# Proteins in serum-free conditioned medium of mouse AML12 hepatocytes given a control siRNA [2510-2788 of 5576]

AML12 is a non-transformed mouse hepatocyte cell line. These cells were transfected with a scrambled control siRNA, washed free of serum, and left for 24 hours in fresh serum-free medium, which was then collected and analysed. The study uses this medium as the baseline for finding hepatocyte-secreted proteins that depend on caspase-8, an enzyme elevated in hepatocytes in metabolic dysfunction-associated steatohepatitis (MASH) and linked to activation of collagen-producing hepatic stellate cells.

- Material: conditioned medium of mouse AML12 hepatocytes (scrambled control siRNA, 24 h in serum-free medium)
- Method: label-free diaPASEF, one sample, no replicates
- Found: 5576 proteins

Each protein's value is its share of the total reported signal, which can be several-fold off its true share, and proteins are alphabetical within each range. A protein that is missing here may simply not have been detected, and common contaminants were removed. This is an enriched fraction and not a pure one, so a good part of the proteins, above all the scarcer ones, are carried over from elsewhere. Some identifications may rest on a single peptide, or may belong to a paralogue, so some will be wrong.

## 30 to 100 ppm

| Gene | Protein id |
| --- | --- |
| Actr10 | Q9QZB7 |
| Akap1 | O08715 |
| Ampd2 | Q9DBT5 |
| Ankle2 | Q6P1H6 |
| Arfgef1 | G3X9K3 |
| Arhgef5 | E9Q7D5 |
| Arid1b | E9Q4N7 |
| Arih1 | Q9Z1K5 |
| Arl6ip5 | Q8R5J9 |
| Arpc1a | Q9R0Q6 |
| Atg7 | Q9D906 |
| Atp6v1d | P57746 |
| Atp6v1h | Q8BVE3 |
| B4galnt1 | Q09200 |
| Brd1 | G5E8P1 |
| Brox | Q8K2Q7 |
| Bysl | O54825 |
| C4b | P01029 |
| Caap1 | Q8VDY9 |
| Calcoco1 | Q8CGU1 |
| Capn1 | O35350 |
| Ccdc12 | Q8R344 |
| Ccdc22 | Q9JIG7 |
| Ccl9 | P51670 |
| Cdca3 | Q99M54 |
| Cenpc | P49452 |
| Chchd5 | Q9CQP3 |
| Chmp2b | Q8BJF9 |
| Chrac1 | Q9JKP8 |
| Chst12 | Q99LL3 |
| Ckap2 | Q3V1H1 |
| Cks2 | P56390 |
| Clasrp | Q8CFC7 |
| Clpb | Q60649 |
| Clstn1 | Q9EPL2 |
| Cmas | Q99KK2 |
| Cmbl | Q8R1G2 |
| Cmtr1 | Q9DBC3 |
| Cnn1 | Q08091 |
| Cnpy3 | Q9DAU1 |
| Cog2 | Q921L5 |
| Commd6 | Q3V4B5 |
| Cpped1 | Q8BFS6 |
| Crbn | Q8C7D2 |
| Creld2 | Q9CYA0 |
| Ctnnb1 | Q02248 |
| Cttnbp2 | B9EJA2 |
| Cul1 | Q9WTX6 |
| Cwc22 | Q8C5N3 |
| Cwf19l1 | Q8CI33 |
| Cyth3/Cyth2/Cyth1 | O08967 |
| Dcaf8 | Q8N7N5 |
| Dennd1b | Q3U1T9 |
| Dlgap5 | Q8K4R9 |
| Dnm3 | Q8BZ98 |
| Dph3 | Q8K0W9 |
| Dst | Q91ZU6 |
| Eapp | Q5BU09 |
| Efl1 | Q8C0D5 |
| Efna4 | O08542 |
| Egln1 | Q91YE3 |
| Eif4enif1 | Q9EST3 |
| Ep300/Crebbp | B2RWS6 |
| Epn1 | Q80VP1 |
| Erp29 | P57759 |
| Esf1 | Q3V1V3 |
| Esyt2 | Q3TZZ7 |
| Etv6 | P97360 |
| Evl | P70429 |
| Exosc9 | Q9JHI7 |
| Fam50a | Q9WV03 |
| Fam83h | Q148V8 |
| Fbxo38 | Q8BMI0 |
| Fh | P97807 |
| Fn3krp | Q8K274 |
| Foxp1 | P58462 |
| Galk2 | Q68FH4 |
| Glul | P15105 |
| Gna11/Gnaq | P21278 |
| Gnaq | P21279 |
| Gosr1 | O88630 |
| Grcc10 | O35127 |
| Grhpr | Q91Z53 |
| Gtf2e1 | Q9D0D5 |
| Gtf2h2 | Q9JIB4 |
| H2-Q8 | P14430 |
| Hadh | Q61425 |
| Hikeshi | Q9DD02 |
| Hnf1b | P27889 |
| Hsd17b10 | O08756 |
| Hspa14 | Q99M31 |
| Hspa1a | Q61696 |
| Htra2 | Q9JIY5 |
| Idi1 | P58044 |
| Ift20 | Q61025 |
| Igsf1 | Q7TQA1 |
| Ikzf5 | Q8BU00 |
| Ilk | O55222 |
| Imp4 | Q8VHZ7 |
| Inf2 | Q0GNC1 |
| IntS13 | Q8QZV7 |
| Ipo4 | Q8VI75 |
| Itga3 | Q62470 |
| Itpkc | Q7TS72 |
| Itsn2 | Q9Z0R6 |
| Kank3 | Q9Z1P7 |
| Kdm2a | P59997 |
| Kdm6a | O70546 |
| Kif16b | B1AVY7 |
| Kif1c | O35071 |
| Kif20a | P97329 |
| Kirrel1 | Q80W68 |
| Kmt2a | P55200 |
| Kmt2b | O08550 |
| Knstrn | Q9D9Z1 |
| Kti12 | Q9D1R2 |
| Lamb2 | Q61292 |
| Lancl1 | O89112 |
| Lancl2 | Q9JJK2 |
| Layn | Q8C351 |
| Lims1 | Q99JW4 |
| Lipa | Q9Z0M5 |
| Lrrc40 | Q9CRC8 |
| Ly96 | Q9JHF9 |
| Maco1 | Q7TQE6 |
| Macrod1 | Q922B1 |
| Man2b1 | O09159 |
| Map3k15/Map3k5 | A2AQW0 |
| Max | P28574 |
| Maz | P56671 |
| Mcee | Q9D1I5 |
| Med1 | Q925J9 |
| Mettl21A | Q9CQL0 |
| Mex3d | Q3UE17 |
| Mkrn2 | Q9ERV1 |
| Mlkl | Q9D2Y4 |
| Mllt3 | A2AM29 |
| Mmp9 | P41245 |
| Mnt | O08789 |
| Morf4l1 | P60762 |
| Mpp7 | Q8BVD5 |
| Mrps23 | Q8VE22 |
| Msh2 | P43247 |
| Mtcl1 | Q3UHU5 |
| Mtfr1l | Q9CWE0 |
| Myo1c | Q9WTI7 |
| Naa40 | Q8VE10 |
| Naga | Q9QWR8 |
| Ncoa2 | Q61026 |
| Ncor1 | Q60974 |
| Nde1/Ndel1 | Q9CZA6 |
| Nelfcd | Q922L6 |
| Neo1 | P97798 |
| Nfkb2 | Q9WTK5 |
| Ngdn | Q9DB96 |
| Niban2 | Q8R1F1 |
| Nol11 | Q8BJW5 |
| Nol4l | Q6DIB4 |
| Nrbp1 | Q99J45 |
| Nudt3 | Q9JI46 |
| Nufip2 | Q5F2E7 |
| Numbl | O08919 |
| Otud6b | Q8K2H2 |
| Paf1 | Q8K2T8 |
| Pagr1a | Q99L02 |
| Pam | P97467 |
| Pank1 | Q8K4K6 |
| Pard3 | Q99NH2 |
| Pcm1 | Q9R0L6 |
| Pcyt2 | Q922E4 |
| Pfn3 | Q9DAD6 |
| Pgm2 | Q7TSV4 |
| Phf10 | Q9D8M7 |
| Phf2 | Q9WTU0 |
| Pih1d1 | Q9CQJ2 |
| Pitpna | P53810 |
| Pkn1 | P70268 |
| Pml | Q60953 |
| Polr2e | Q80UW8 |
| Pou2f1 | P25425 |
| Ppfia2 | Q8BSS9 |
| Ppil3 | Q9D6L8 |
| Ppp1r12b/Ppp1r12a | Q8BG95 |
| Preb | Q9WUQ2 |
| Prmt3 | Q922H1 |
| Prps1 | Q9D7G0 |
| Psma2 | P49722 |
| Ptpn23 | Q6PB44 |
| Pycr2 | Q922Q4 |
| Pycr3 | Q9DCC4 |
| Q9CQ90 | Q9CQ90 |
| Qki | Q9QYS9 |
| Rab14 | Q91V41 |
| Rab35 | Q6PHN9 |
| Rab9a | Q9R0M6 |
| Rabgap1 | A2AWA9 |
| Rad18 | Q9QXK2 |
| Rai1 | Q61818 |
| Rbp2 | Q08652 |
| Retreg2 | Q6NS82 |
| Rictor | Q6QI06 |
| Rock2 | P70336 |
| Rpa1 | Q8VEE4 |
| Rpf2 | Q9JJ80 |
| Rpp25l | Q99JH1 |
| Rtn3 | Q9ES97 |
| Sbds | P70122 |
| Scarf2 | P59222 |
| Scrn2 | Q8VCA8 |
| Sdsl | Q8R238 |
| Sec13 | Q9D1M0 |
| Sec63 | Q8VHE0 |
| Septin10 | Q8C650 |
| Sh2b1 | Q91ZM2 |
| Shc1 | P98083 |
| Shq1 | Q7TMX5 |
| Sigirr | Q9JLZ8 |
| Slx9 | P58468 |
| Smap2 | Q7TN29 |
| Smtnl2 | Q8CI12 |
| Snca | O55042 |
| Snip1 | Q8BIZ6 |
| Snrnp40 | Q6PE01 |
| Snx15 | Q91WE1 |
| Spon1 | Q8VCC9 |
| Spring1 | Q8BTG6 |
| Src/Hck/Lyn | P05480 |
| Srp68 | Q8BMA6 |
| St3gal1 | P54751 |
| Stau2 | Q8CJ67 |
| Strn | O55106 |
| Strn3 | Q9ERG2 |
| Stx17 | Q9D0I4 |
| Stx6 | Q9JKK1 |
| Suclg2 | Q9Z2I8 |
| Surf6 | P70279 |
| Suz12 | Q80U70 |
| Syne1 | Q6ZWR6 |
| Taf7 | Q9R1C0 |
| Taok1 | Q5F2E8 |
| Tax1bp1 | Q3UKC1 |
| Tbcd | Q8BYA0 |
| Tceal9 | Q9DD24 |
| Tdrp | Q8C5P7 |
| Terf2ip | Q91VL8 |
| Tiprl | Q8BH58 |
| Tnfrsf23 | Q9ER63 |
| Tox4 | Q8BU11 |
| Tpp1 | O89023 |
| Tprn | A2AI08 |
| Tpx2 | A2APB8 |
| Trim33 | Q99PP7 |
| Trps1 | Q925H1 |
| Tsc22d3 | Q9Z2S7 |
| Tsnax | Q9QZE7 |
| Tsr2 | Q8C8T8 |
| Tulp3 | O88413 |
| Txndc12 | Q9CQU0 |
| Ube2a | Q9Z255 |
| Ube2r2 | Q6ZWZ2 |
| Ubl5 | Q9EPV8 |
| Ubp1 | Q811S7 |
| Ubr5 | Q80TP3 |
| Ugp2 | Q91ZJ5 |
| Uimc1 | Q5U5Q9 |
| Usp47 | Q8BY87 |
| Vil1 | Q62468 |
| Vps26c | O35075 |
| Vrk3 | Q8K3G5 |
| Wdr3 | Q8BHB4 |
| Wdr55 | Q9CX97 |
| Xrcc1 | Q60596 |
| Zc3hav1 | Q3UPF5 |
| Zdhhc5 | Q8VDZ4 |
| Znf260 | Q62513 |
| Znf280c | Q6P3Y5 |
| Znf330 | Q922H9 |
| Znf593 | Q9DB42 |
| Zscan21 | Q07231 |